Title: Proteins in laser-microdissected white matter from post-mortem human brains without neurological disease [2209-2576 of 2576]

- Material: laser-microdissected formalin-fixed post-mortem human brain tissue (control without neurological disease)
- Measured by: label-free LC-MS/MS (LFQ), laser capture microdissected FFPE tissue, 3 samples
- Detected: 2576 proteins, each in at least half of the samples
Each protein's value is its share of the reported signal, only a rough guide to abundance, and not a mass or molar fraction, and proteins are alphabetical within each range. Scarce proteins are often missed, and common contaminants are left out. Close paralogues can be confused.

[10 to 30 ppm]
AARSD1 (Alanyl-tRNA editing protein Aarsd1); ABHD11 (sn-1-specific diacylglycerol lipase ABHD11); ABLIM2 (Actin-binding LIM protein 2); ACSL4 (Long-chain-fatty-acid--CoA ligase 4); ACSL6 (Long-chain-fatty-acid--CoA ligase 6); AFDN (Afadin); AGK (Acylglycerol kinase, mitochondrial); AIMP1 (Aminoacyl tRNA synthase complex-interacting multifunctional protein 1); ANO6 (Anoctamin-6); APOB (Apolipoprotein B-100); ARHGAP26 (Rho GTPase-activating protein 26); ARHGEF12 (Rho guanine nucleotide exchange factor 12); ARMCX3 (Armadillo repeat-containing X-linked protein 3); ARMT1 (Damage-control phosphatase ARMT1); ATPAF1 (ATP synthase mitochondrial F1 complex assembly factor 1); BCL2L13 (Bcl-2-like protein 13); BCR (Breakpoint cluster region protein); BGN (Biglycan); BTBD8 (BTB/POZ domain-containing protein 8); C2CD4C (C2 calcium-dependent domain-containing protein 4C); CA4 (Carbonic anhydrase 4); CA8 (Carbonic anhydrase-related protein); CADM1 (Cell adhesion molecule 1); CALCOCO1 (Calcium-binding and coiled-coil domain-containing protein 1); CAPN5 (Calpain-5); CASKIN1 (Caskin-1); CASTOR2 (Cytosolic arginine sensor for mTORC1 subunit 2).
CCDC22 (Coiled-coil domain-containing protein 22); CDH20 (Cadherin-20); CELF2/CELF1 (CUGBP Elav-like family member 2); CLCN3/CLCN5 (H(+)/Cl(-) exchange transporter 3); CLCN6 (H(+)/Cl(-) exchange transporter 6); CNKSR2 (Connector enhancer of kinase suppressor of ras 2); CNN3 (Calponin-3); COL6A3 (Collagen alpha-3(VI) chain); COPB1 (Coatomer subunit beta); COQ6 (Ubiquinone biosynthesis monooxygenase COQ6, mitochondrial); COQ9 (Ubiquinone biosynthesis protein COQ9, mitochondrial); COX7A2L (Cytochrome c oxidase subunit 7A2-like, mitochondrial); CPLX1 (Complexin-1); CRACDL (CRACD-like protein); CSK (Tyrosine-protein kinase CSK); CSNK1E (Casein kinase I isoform epsilon); CTSZ (Cathepsin Z); CYB5A (Cytochrome b5); DBT (Lipoamide acyltransferase component of branched-chain alpha-keto acid dehydrogenase complex, mitochondrial); DDX5 (Probable ATP-dependent RNA helicase DDX5); DLG3 (Disks large homolog 3); DLG4 (Disks large homolog 4); DOC2A (Double C2-like domain-containing protein alpha); DOCK3 (Dedicator of cytokinesis protein 3); DTNA/DTNB (Dystrobrevin alpha); EEF1E1 (Eukaryotic translation elongation factor 1 epsilon-1); EIF1/EIF1B (Eukaryotic translation initiation factor 1).
EIF2B4 (Translation initiation factor eIF2B subunit delta); EIF2B5 (Translation initiation factor eIF2B subunit epsilon); EIF3E (Eukaryotic translation initiation factor 3 subunit E); EIF3I (Eukaryotic translation initiation factor 3 subunit I); ELMO2 (Engulfment and cell motility protein 2); EXOC1 (Exocyst complex component 1); EXOC2 (Exocyst complex component 2); EXOC5 (Exocyst complex component 5); F8A1 (40-kDa huntingtin-associated protein); FAAH (Fatty-acid amide hydrolase 1); FAHD1 (Oxaloacetate tautomerase FAHD1, mitochondrial); FAM171B (Protein FAM171B); FARSA (Phenylalanine--tRNA ligase alpha subunit); FBL/FBLL1 (rRNA 2'-O-methyltransferase fibrillarin); FLII (Protein flightless-1 homolog); FNTA (Protein farnesyltransferase/geranylgeranyltransferase type-1 subunit alpha); GATD1 (Glutamine amidotransferase-like class 1 domain-containing protein 1); GBE1 (1,4-alpha-glucan-branching enzyme); GFM1 (Elongation factor G, mitochondrial); GPC1 (Glypican-1); GSTT2B/GSTT2 (Glutathione S-transferase theta-2B); HCN4/HCN1 (Potassium/sodium hyperpolarization-activated cyclic nucleotide-gated channel 4); HEBP2 (Heme-binding protein 2); HECW2 (E3 ubiquitin-protein ligase HECW2); HEXB (Beta-hexosaminidase subunit beta); HTT (Huntingtin); IARS1 (Isoleucine--tRNA ligase, cytoplasmic).
IARS2 (Isoleucine--tRNA ligase, mitochondrial); IFT27 (Intraflagellar transport protein 27 homolog); IGSF21 (Immunoglobulin superfamily member 21); ISCU (Iron-sulfur cluster assembly enzyme ISCU); ITGA7 (Integrin alpha-7); ITGAV (Integrin alpha-V); KIAA0513 (Uncharacterized protein KIAA0513); KPNA6 (Importin subunit alpha-7); LAMC3 (Laminin subunit gamma-3); LARS1 (Leucine--tRNA ligase, cytoplasmic); LRRC59 (Leucine-rich repeat-containing protein 59); LTF (Lactotransferrin); MAPK9 (Mitogen-activated protein kinase 9); MCU (Calcium uniporter protein, mitochondrial); MOGS (Mannosyl-oligosaccharide glucosidase); MON2 (Protein MON2 homolog); MPC2 (Mitochondrial pyruvate carrier 2); MT-ND5 (NADH-ubiquinone oxidoreductase chain 5); MTSS2 (Protein MTSS 2); NCLN (BOS complex subunit NCLN); NDEL1/NDE1 (Nuclear distribution protein nudE-like 1); NDUFAF3 (NADH dehydrogenase [ubiquinone] 1 alpha subcomplex assembly factor 3); NEBL (Nebulette); NEDD4L/NEDD4 (E3 ubiquitin-protein ligase NEDD4-like); NRXN1 (Neurexin-1); NT5C2 (Cytosolic purine 5'-nucleotidase); NT5DC3 (5'-nucleotidase domain-containing protein 3).
NTPCR (Cancer-related nucleoside-triphosphatase); NTRK2 (BDNF/NT-3 growth factors receptor); NUDT14 (Uridine diphosphate glucose pyrophosphatase NUDT14); NUMBL (Numb-like protein); OGDHL (2-oxoglutarate dehydrogenase-like, mitochondrial); OPTN (Optineurin); OTUD6B (Deubiquitinase OTUD6B); PAIP1 (Polyadenylate-binding protein-interacting protein 1); PALS2 (Protein PALS2); PAXX (Protein PAXX); PCDH1 (Protocadherin-1); PCDH9 (Protocadherin-9); PDPK1/PDPK2P (3-phosphoinositide-dependent protein kinase 1); PHLPP1 (PH domain leucine-rich repeat-containing protein phosphatase 1); PICK1 (PRKCA-binding protein); PLXNA1 (Plexin-A1); PLXNA4 (Plexin-A4); PPM1E (Protein phosphatase 1E); PPP2R2C (Serine/threonine-protein phosphatase 2A 55 kDa regulatory subunit B gamma isoform); PREB (Guanine nucleotide-exchange factor SEC12); PRELP (Prolargin); PRKACA (cAMP-dependent protein kinase catalytic subunit alpha); PRPF8 (Pre-mRNA-processing-splicing factor 8); PRR36 (Proline-rich protein 36); PSMB2 (Proteasome subunit beta type-2); PTBP2 (Polypyrimidine tract-binding protein 2); PTGR2 (Prostaglandin reductase 2).
PTK2 (Focal adhesion kinase 1); PTPN5 (Tyrosine-protein phosphatase non-receptor type 5); PTPRA (Receptor-type tyrosine-protein phosphatase alpha); PTPRE (Receptor-type tyrosine-protein phosphatase epsilon); RAB12 (Ras-related protein Rab-12); RAB6D (Ras-related protein Rab-6D); RABEP1 (Rab GTPase-binding effector protein 1); RAC3 (Ras-related C3 botulinum toxin substrate 3); RAPGEF2 (Rap guanine nucleotide exchange factor 2); RASGRF2 (Ras-specific guanine nucleotide-releasing factor 2); RBM39 (RNA-binding protein 39); RDH13 (Retinol dehydrogenase 13); RELCH (RAB11-binding protein RELCH); RETREG3 (Reticulophagy regulator 3); SAE1 (SUMO-activating enzyme subunit 1); SCG2 (Secretogranin-2); SERPINF1 (Pigment epithelium-derived factor); SERPING1 (Plasma protease C1 inhibitor); SERPINI1 (Neuroserpin); SESTD1 (SEC14 domain and spectrin repeat-containing protein 1); SHC3 (SHC-transforming protein 3); SHMT1 (Serine hydroxymethyltransferase, cytosolic); SKIC8 (Superkiller complex protein 8); SLC25A25 (Mitochondrial adenyl nucleotide antiporter SLC25A25); SLC27A4 (Long-chain fatty acid transport protein 4); SLC8A1 (Sodium/calcium exchanger 1); SMYD3 (Histone-lysine N-methyltransferase SMYD3).
SNRPE (Small nuclear ribonucleoprotein E); SNX17 (Sorting nexin-17); SOD3 (Extracellular superoxide dismutase [Cu-Zn]); SPART (Spartin); SPCS2 (Signal peptidase complex subunit 2); SPON1 (Spondin-1); SSR4 (Translocon-associated protein subunit delta); STK32C (Serine/threonine-protein kinase 32C); STK38L (Serine/threonine-protein kinase 38-like); SUCLG2 (Succinate--CoA ligase [GDP-forming] subunit beta, mitochondrial); SYN3 (Synapsin-3); SYT7 (Synaptotagmin-7); TACC1 (Transforming acidic coiled-coil-containing protein 1); TANC2 (Protein TANC2); TCEAL5/TCEAL3/TCEAL6 (Transcription elongation factor A protein-like 5); TCP11L1 (T-complex protein 11-like protein 1); THNSL1 (Threonine synthase-like 1); TIMM8A (Mitochondrial import inner membrane translocase subunit Tim8 A); TMEM43 (Transmembrane protein 43); TMOD1 (Tropomodulin-1); TRAPPC4 (Trafficking protein particle complex subunit 4); TRIO (Triple functional domain protein); TTC9B (Tetratricopeptide repeat protein 9B); TTLL12 (Tubulin--tyrosine ligase-like protein 12); TTR (Transthyretin); TUSC2 (Tumor suppressor candidate 2); UAP1L1 (UDP-N-acetylhexosamine pyrophosphorylase-like protein 1).
UGGT1 (UDP-glucose:glycoprotein glucosyltransferase 1); UPF1 (Regulator of nonsense transcripts 1); UQCR10 (Cytochrome b-c1 complex subunit 9); VBP1 (Prefoldin subunit 3); VPS18 (Vacuolar protein sorting-associated protein 18 homolog); VPS45 (Vacuolar protein sorting-associated protein 45); WASHC2C/WASHC2A (WASH complex subunit 2C); WASHC4 (WASH complex subunit 4).

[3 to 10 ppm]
ABRACL (Costars family protein ABRACL); ACSS3 (Acyl-CoA synthetase short-chain family member 3, mitochondrial); ACTN2 (Alpha-actinin-2); ADA (Adenosine deaminase); AKR7A3 (Aldo-keto reductase family 7 member A3); AMY1A/AMY1C/AMY1B/… (Alpha-amylase 1A); ANXA3 (Annexin A3); ARFGAP1 (ADP-ribosylation factor GTPase-activating protein 1); ARHGAP35 (Rho GTPase-activating protein 35); ARHGEF6 (Rho guanine nucleotide exchange factor 6); ARSA (Arylsulfatase A); ASAP1 (Arf-GAP with SH3 domain, ANK repeat and PH domain-containing protein 1); ATG4B (Cysteine protease ATG4B); ATP2B3 (Plasma membrane calcium-transporting ATPase 3); AVL9 (Late secretory pathway protein AVL9 homolog); BSN (Protein bassoon); C12orf57 (Protein C10); C4B (Complement C4-B); CAMK1 (Calcium/calmodulin-dependent protein kinase type 1); CARM1 (Histone-arginine methyltransferase CARM1); CDC42EP2 (Cdc42 effector protein 2); CFH (Complement factor H); CHI3L1 (Chitinase-3-like protein 1); COL6A1 (Collagen alpha-1(VI) chain); COL6A2 (Collagen alpha-2(VI) chain); COPZ1 (Coatomer subunit zeta-1); COQ8A (Atypical kinase COQ8A, mitochondrial); CPA4 (Carboxypeptidase A4).
CPNE4 (Copine-4); CSF1R (Macrophage colony-stimulating factor 1 receptor); CUL4B/CUL4A (Cullin-4B); CYLD (Ubiquitin carboxyl-terminal hydrolase CYLD); D2HGDH (D-2-hydroxyglutarate dehydrogenase, mitochondrial); DARS2 (Aspartate--tRNA ligase, mitochondrial); DHX30 (ATP-dependent RNA helicase DHX30); DKC1 (H/ACA ribonucleoprotein complex subunit DKC1); DLGAP1 (Disks large-associated protein 1); DMD (Dystrophin); DNAJC5 (DnaJ homolog subfamily C member 5); EFR3B (Protein EFR3 homolog B); EGFR (Epidermal growth factor receptor); EIF2AK2 (Interferon-induced, double-stranded RNA-activated protein kinase); EPHA4 (Ephrin type-A receptor 4); FBXL18 (F-box/LRR-repeat protein 18); GDPD1 (Lysophospholipase D GDPD1); GGT7 (Glutathione hydrolase 7); GNG4 (Guanine nucleotide-binding protein G(I)/G(S)/G(O) subunit gamma-4); GRIA2 (Glutamate receptor 2); GRIN1 (Glutamate receptor ionotropic, NMDA 1); GRK2 (Beta-adrenergic receptor kinase 1); GRM2 (Metabotropic glutamate receptor 2); GSDME (Gasdermin-E); HCFC1 (Host cell factor 1); HIGD2A (HIG1 domain family member 2A, mitochondrial); HPCAL4 (Hippocalcin-like protein 4); HSPB8 (Heat shock protein beta-8).
HTRA2 (Serine protease HTRA2, mitochondrial); IAH1 (Isoamyl acetate-hydrolyzing esterase 1 homolog); IBA57 (Iron-sulfur cluster assembly factor IBA57, mitochondrial); IDI1 (Isopentenyl-diphosphate Delta-isomerase 1); IGHM (Immunoglobulin heavy constant mu); IGHV3-7/IGHV3-21/IGHV3-48/… (Immunoglobulin heavy variable 3-7); IGKV2-29/IGKV2D-26/IGKV2D-29 (Immunoglobulin kappa variable 2-29); IGLON5 (IgLON family member 5); ILK (Scaffold protein ILK); ILVBL (2-hydroxyacyl-CoA lyase 2); ISYNA1 (Inositol-3-phosphate synthase 1); ITGB8 (Integrin beta-8); ITPKB (Inositol-trisphosphate 3-kinase B); ITPR1 (Inositol 1,4,5-trisphosphate-gated calcium channel ITPR1); ITSN1 (Intersectin-1); JCHAIN (Immunoglobulin J chain); KCNA6 (Potassium voltage-gated channel subfamily A member 6); KCTD16 (BTB/POZ domain-containing protein KCTD16); KLC4 (Kinesin light chain 4); L2HGDH (L-2-hydroxyglutarate dehydrogenase, mitochondrial); LRPAP1 (Alpha-2-macroglobulin receptor-associated protein); LRRC8A (Volume-regulated anion channel subunit LRRC8A); MADD (MAP kinase-activating death domain protein); MFF (Mitochondrial fission factor); MFN2 (Mitofusin-2); MGLL (Monoglyceride lipase); MMUT (Methylmalonyl-CoA mutase, mitochondrial); MTMR1 (Phosphatidylinositol-3-phosphate phosphatase MTMR1).
MTMR9 (Myotubularin-related protein 9); MTX1 (Metaxin-1); MTX2 (Metaxin-2); NECTIN2 (Nectin-2); NF1 (Neurofibromin); NID2 (Nidogen-2); NMRAL1 (NmrA-like family domain-containing protein 1); NPTX1 (Neuronal pentraxin-1); OTUD7B (OTU domain-containing protein 7B); PANK4 (4'-phosphopantetheine phosphatase); PCK2 (Phosphoenolpyruvate carboxykinase [GTP], mitochondrial); PCYOX1L (Prenylcysteine oxidase 1-like); PEX11B (Peroxisomal membrane protein 11B); PIK3R4 (Phosphoinositide 3-kinase regulatory subunit 4); PITPNM3 (Membrane-associated phosphatidylinositol transfer protein 3); PLCL2 (Inactive phospholipase C-like protein 2); PMPCA (Mitochondrial-processing peptidase subunit alpha); PPIH (Peptidyl-prolyl cis-trans isomerase H); PPP1R12A (Protein phosphatase 1 regulatory subunit 12A); PPP1R21 (Protein phosphatase 1 regulatory subunit 21); PPP2R5C (Serine/threonine-protein phosphatase 2A 56 kDa regulatory subunit gamma isoform); PRCP (Lysosomal Pro-X carboxypeptidase); PTGR3 (Prostaglandin reductase 3); PURB (Transcriptional regulator protein Pur-beta); PVALB (Parvalbumin alpha); RAB3C (Ras-related protein Rab-3C); RABL6 (Rab-like protein 6); RCN2 (Reticulocalbin-2).
RGS6 (Regulator of G-protein signaling 6); RGS7 (Regulator of G-protein signaling 7); RHOC (Rho-related GTP-binding protein RhoC); RIMBP2 (RIMS-binding protein 2); RPS24 (Small ribosomal subunit protein eS24); RTL8B/RTL8A (Retrotransposon Gag-like protein 8B); RYR2 (Ryanodine receptor 2); SARS2 (Serine--tRNA ligase, mitochondrial); SCN2A (Sodium channel protein type 2 subunit alpha); SEC23A (Protein transport protein Sec23A); SEPTIN6 (Septin-6); SF3A3 (Splicing factor 3A subunit 3); SH2D5 (SH2 domain-containing protein 5); SLC1A4 (Neutral amino acid transporter A); SLC6A11 (Sodium- and chloride-dependent GABA transporter 3); SMR3B (Submaxillary gland androgen-regulated protein 3B); SNRNP200 (U5 small nuclear ribonucleoprotein 200 kDa helicase); SNTB2 (Beta-2-syntrophin); SPHK2 (Sphingosine kinase 2); SRR (Serine racemase); STK24/STK25/STK26 (Serine/threonine-protein kinase 24); SULT1A1/SULT1A2 (Sulfotransferase 1A1); SYNM (Synemin); TIAM2 (Rho guanine nucleotide exchange factor TIAM2); TIMM50 (Mitochondrial import inner membrane translocase subunit TIM50); TMEM132A (Transmembrane protein 132A); TMEM63A (Mechanosensitive cation channel TMEM63A); TNS1 (Tensin-1).
TOR1AIP1 (Torsin-1A-interacting protein 1); TPRG1L (Tumor protein p63-regulated gene 1-like protein); U2AF1L4 (Splicing factor U2AF 26 kDa subunit); VAC14 (Protein VAC14 homolog); VGF (Neurosecretory protein VGF); VPS26C (Vacuolar protein sorting-associated protein 26C); VPS33B (Vacuolar protein sorting-associated protein 33B); VPS50 (Syndetin); VPS51 (Vacuolar protein sorting-associated protein 51 homolog); VWA8 (von Willebrand factor A domain-containing protein 8); WASHC5 (WASH complex subunit 5); YARS2 (Tyrosine--tRNA ligase, mitochondrial); YJEFN3 (YjeF N-terminal domain-containing protein 3).

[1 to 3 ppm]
ACTR3B (Actin-related protein 3B); ATCAY (Caytaxin); CAD (Multifunctional protein CAD); CHMP1A (Charged multivesicular body protein 1a); DGKQ (Diacylglycerol kinase theta); ERBIN (Erbin); FBN1 (Fibrillin-1); FBXO41 (F-box only protein 41); G3BP2 (Ras GTPase-activating protein-binding protein 2); GABBR1 (Gamma-aminobutyric acid type B receptor subunit 1); GABRA1 (Gamma-aminobutyric acid receptor subunit alpha-1); MAP7D2 (MAP7 domain-containing protein 2); SGIP1 (SH3-containing GRB2-like protein 3-interacting protein 1); TECPR1 (Tectonin beta-propeller repeat-containing protein 1); TMEM126A (Transmembrane protein 126A); TOMM22 (Mitochondrial import receptor subunit TOM22 homolog); TTC7B (Tetratricopeptide repeat protein 7B).

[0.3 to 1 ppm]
AJM1 (Apical junction component 1 homolog).